Title: At1g23190 (Probable phosphoglucomutase, cytoplasmic 1), Arabidopsis thaliana

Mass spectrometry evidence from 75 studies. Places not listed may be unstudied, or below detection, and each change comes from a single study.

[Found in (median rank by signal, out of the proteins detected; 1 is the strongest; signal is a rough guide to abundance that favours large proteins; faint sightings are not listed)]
* cell suspension culture	no. 98 of 4800 (1 study)
* leaf epidermis	no. 120 of 3700 (1 study)
* leaf epidermis (Arabidopsis thaliana with Fusarium graminearum)	no. 260 of 3600 (1 study)
* seedling (Arabidopsis thaliana with Actinacidiphila cocklensis)	no. 220 of 2400 (1 study)
* seedling (Arabidopsis thaliana with Actinacidiphila bryophytorum)	no. 240 of 2400 (1 study)
* seedling	no. 370 of 3800 (19 studies, middle half 180 to 480)
* root	no. 460 of 4800 (7 studies, 98 to 640)
* rosette	no. 360 of 2500 (5 studies, 220 to 770)
* whole plant	no. 520 of 4600 (5 studies, 140 to 1100)
* mature pollen	no. 510 of 3700 (1 study)
* leaf	no. 430 of 2300 (16 studies, middle half 330 to 540)
* shoot	no. 640 of 4400 (5 studies, 300 to 900)
* cultured cells	no. 710 of 3500 (3 studies, 280 to 1000)
* seed	no. 460 of 1400 (3 studies, 460 to 510)
* dry seed	no. 790 of 2800 (1 study)
* embryo	no. 770 of 1900 (1 study)

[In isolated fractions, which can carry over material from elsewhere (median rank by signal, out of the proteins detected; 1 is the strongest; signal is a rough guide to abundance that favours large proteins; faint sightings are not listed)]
* hypocotyl, cytosol	no. 30 of 2900 (1 study)
* seedling, culture medium	no. 100 of 950 (2 studies, 40 to 170)
* leaf, apoplastic fluid	no. 160 of 1300 (1 study)
* cell suspension culture, soluble fraction	no. 420 of 6000 (1 study)
* pollen, mitochondria	no. 210 of 880 (1 study)
* leaf, ammonium sulfate fraction	no. 290 of 1300 (1 study)
* seed, polysomes	no. 600 of 5300 (1 study)
* seed, monosomes	no. 680 of 6300 (1 study)
* inflorescence, nuclei-enriched extract	no. 560 of 3200 (1 study)
* leaf, membranes	no. 560 of 2000 (2 studies, 440 to 670)
* root, plasma membrane	no. 890 of 4800 (1 study)

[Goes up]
* G. diazotrophicus PAL5 volatiles (21 days) vs no volatiles [roots of Arabidopsis thaliana seedlings]: 2.6× (n=3)
* 150 mM NaCl for 2 days vs untreated, in Col-0 [seedlings of Arabidopsis thaliana Col-0]: 1.6× (n=3)
* 150 mM NaCl for 2 days vs untreated, in bes1-D [seedlings of Arabidopsis thaliana bes1-D mutant]: 2.7× (n=3)
* proUBQ10::sfGFP-MfnG (OMY-producing) vs wild type [shoots of 14-day-old Arabidopsis thaliana seedlings grown on MS Gelzan plates]: 1.5× (n=3)
* nitrogen starvation vs control with nitrogen, in atg7 knockout [Arabidopsis thaliana plants]: 1.6× (n=4)

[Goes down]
* pNHP2 line vs wild type [leaves of 28-day-old Arabidopsis thaliana plants]: 1.5× (n=3)
* Cvi-0 vs Col-0, imbibed seeds, monosomal fraction [seeds of Arabidopsis thaliana accession Cvi-0 vs seeds of Arabidopsis thaliana accession Col-0]: 2× (n=3)

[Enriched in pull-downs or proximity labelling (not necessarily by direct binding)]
* SWP73B-YFP pull-down vs YFP-only control [anti-GFP pull-downs from three-week-old Arabidopsis thaliana plants]: 2.4× (n=6)
* SWP73A-YFP pull-down vs YFP-only control [anti-GFP pull-downs from three-week-old Arabidopsis thaliana plants]: 2.1× (n=6)
* SWI3D-YFP pull-down vs YFP-only control [anti-GFP pull-downs from three-week-old Arabidopsis thaliana plants]: 2.7× (n=3)
* AtMC3-GFP pull-down vs wild-type (no GFP) pull-down, both well-watered [anti-GFP pull-downs from 3-week-old Arabidopsis thaliana plants]: 4.8× (n=4)
* AtMC3-GFP pull-down vs wild-type (no GFP) pull-down, both after water withdrawal for 5 days [anti-GFP pull-downs from 3-week-old Arabidopsis thaliana plants]: 4× (n=4)